## Caenorhabditis elegans sac-1 SAC1 PIP phosphatase (Yeast Suppressor of ACtin) homolog

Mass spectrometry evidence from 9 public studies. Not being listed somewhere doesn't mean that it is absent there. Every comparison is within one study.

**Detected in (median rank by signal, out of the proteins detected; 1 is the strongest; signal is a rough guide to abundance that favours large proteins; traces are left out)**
* young adult: #1800 of 5200 (2 studies, 1600 to 2000)
* whole body: #2400 of 5100 (3 studies, 1800 to 2900)
* whole animal: #3000 of 6000 (1 study)
* whole organism: #3100 of 4500 (1 study)

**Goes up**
* day 15 vs day 1 of adulthood, wild type, in whole adult C. elegans worms: 1.9x (n=4)

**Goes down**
* UV-B (60 mJ/cm2, 6 h) vs mock treatment, in whole L1 larvae of Caenorhabditis elegans (wild type N2): 1.5x (n=5)
* added Sip1 vs no added chaperone, in soluble fraction of lysate from non-synchronized hsp-17 deletion Caenorhabditis elegans heated at 37 °C: 2x (n=4)